Cdc16 CDC16 cell division cycle 16 homolog (S. cerevisiae) in Rattus norvegicus

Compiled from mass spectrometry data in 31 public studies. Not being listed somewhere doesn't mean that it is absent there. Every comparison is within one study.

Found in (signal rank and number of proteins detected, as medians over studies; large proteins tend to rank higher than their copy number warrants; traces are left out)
* heart primordium	rank 1400 of 7200 (1 study)
* primitive heart tube	rank 1400 of 7100 (1 study)
* INS-1E cells	rank 1700 of 6300 (2 studies, 1400 to 2100)
* neurointermediate lobe of pituitary	rank 1900 of 7400 (2 studies, 1800 to 2000)
* thymus	rank 1600 of 3800 (1 study)
* astrocytes	rank 1700 of 3700 (1 study)
* PC12 cells	rank 1800 of 3700 (2 studies, 1600 to 1900)
* spinal cord	rank 2300 of 6700 (2 studies, 2000 to 2700)
* frontal cortex	rank 2400 of 6700 (1 study)
* cardiomyocytes	rank 2300 of 5500 (1 study)
* ovary	rank 1600 of 2400 (1 study)
* cultured neuronal cells	rank 2600 of 6300 (1 study)
* glomerulus	rank 2800 of 6200 (1 study)
* R28 cells	rank 2500 of 4200 (1 study)
* cortical neurons	rank 2600 of 4700 (1 study)
* kidney	rank 3400 of 7600 (2 studies, 2400 to 4400)
* RCS cells	rank 2300 of 3400 (1 study)
* bone marrow mesenchymal stromal cells	rank 3600 of 7300 (1 study)
* hippocampus	rank 3600 of 6800 (4 studies, 1900 to 4200)
* NR8383 cells	rank 3400 of 6000 (1 study)
* kidney tubules	rank 3400 of 5900 (1 study)
* trigeminal ganglion	rank 3200 of 4800 (1 study)
* INS-1 cells	rank 3400 of 5000 (1 study)
* heart	rank 4000 of 6700 (1 study)
* right atrium	rank 3800 of 5700 (1 study)
* left atrium	rank 3900 of 5600 (1 study)

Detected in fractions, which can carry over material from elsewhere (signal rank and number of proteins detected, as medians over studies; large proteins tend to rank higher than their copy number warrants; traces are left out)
* INS-1E cells, membranes	rank 1700 of 9300 (1 study)
* INS-1E cells, cytoplasm	rank 1700 of 6800 (1 study)

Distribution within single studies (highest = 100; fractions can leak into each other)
* fractions of INS-1E cells: cytoplasm 100, membranes 87, whole 76, nucleus 32

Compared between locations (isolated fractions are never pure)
* Rattus norvegicus INS-1E cells; nucleus vs total lysate: 2.3× lower (n=3)